Drosophila melanogaster G protein alpha s subunit (Galphas) [P20354]

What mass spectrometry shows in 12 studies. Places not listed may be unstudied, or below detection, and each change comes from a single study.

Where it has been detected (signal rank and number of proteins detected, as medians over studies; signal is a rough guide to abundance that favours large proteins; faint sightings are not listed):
prepupa  rank 360 of 6900 (1 study)
larva  rank 610 of 5100 (2 studies, 160 to 1100)
head  rank 610 of 4600 (4 studies, 300 to 710)
whole body  rank 2000 of 4900 (2 studies, 1900 to 2100)
flight muscle  rank 1300 of 2200 (1 study)
S2R+ cells  rank 2100 of 4200 (1 study)
testis  rank 3900 of 5700 (1 study)

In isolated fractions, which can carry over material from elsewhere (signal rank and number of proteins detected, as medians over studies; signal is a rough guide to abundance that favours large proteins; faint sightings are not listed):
brain, mitochondria  rank 390 of 2000 (1 study)
L2-4 cells, membranes  rank 700 of 3900 (1 study)
L2-4 cells, final pellet  rank 710 of 3300 (1 study)
L2-4 cells, soluble nuclear extract  rank 850 of 3800 (1 study)
L2-4 cells, cytoplasm  rank 910 of 3300 (1 study)

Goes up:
POLγ exonuclease-deficient mtDNA mutator vs tamas wild-type control [fat body of third instar Drosophila melanogaster larvae]: 1.5× (n=4)